Caenorhabditis elegans ACINus (Mammalian Apoptotic Chromatin condensation Inducer in the Nucleus) homolog (acin-1)

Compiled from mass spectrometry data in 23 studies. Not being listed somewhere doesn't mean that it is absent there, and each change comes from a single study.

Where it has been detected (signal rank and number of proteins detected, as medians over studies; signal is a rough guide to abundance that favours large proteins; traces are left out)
* gonad — rank 770 of 2500 (1 study)
* young adult — rank 1200 of 5200 (2 studies, 1100 to 1200)
* whole organism — rank 1300 of 3800 (7 studies, 230 to 2100)
* embryo — rank 900 of 1900 (1 study)
* whole animal — rank 1500 of 4300 (5 studies, 250 to 1800)
* dauer larva — rank 1700 of 3100 (1 study)
* whole body — rank 2700 of 5100 (4 studies, 1700 to 3400)

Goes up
* adult day 10 vs adult day 1, in single whole adult Caenorhabditis elegans worms: 1.9x (n=10)
* adult day 10 vs adult day 5, in single whole adult Caenorhabditis elegans worms: 1.8x (n=10)
* UV-B (60 mJ/cm2, 6 h) vs mock treatment, in whole L1 larvae of Caenorhabditis elegans (wild type N2): 1.6x (n=5)
* day 5 vs day 1 of adulthood, wild type, in whole adult C. elegans worms: 3.2x (n=4)
* 200 µg/mL silica nanoparticles vs water mock control, in whole 4-day-old adult Caenorhabditis elegans EG1285 unc-47p::GFP GABAergic reporter worms: 1.5x (n=6)

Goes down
* L3 larvae (exiting dauer) vs dauer larvae, in whole daf-2(e1370) mutant Caenorhabditis elegans larvae: 12x (n=3)

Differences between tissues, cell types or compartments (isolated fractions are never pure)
* gonad vs intestine, single-worm tissue, in Caenorhabditis elegans: quantified only in gonad, 1 worm (n=6)
* gonad vs intestine, tissue pooled from five worms, in Caenorhabditis elegans: 24x higher (n=4)
* gonad vs intestine, in Caenorhabditis elegans: 27x higher (n=3)

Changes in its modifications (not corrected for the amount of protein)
* S156 phosphorylation (P91156): daf-15 knockdown vs control, in L1 larvae of Caenorhabditis elegans: 1.9x lower (n=10)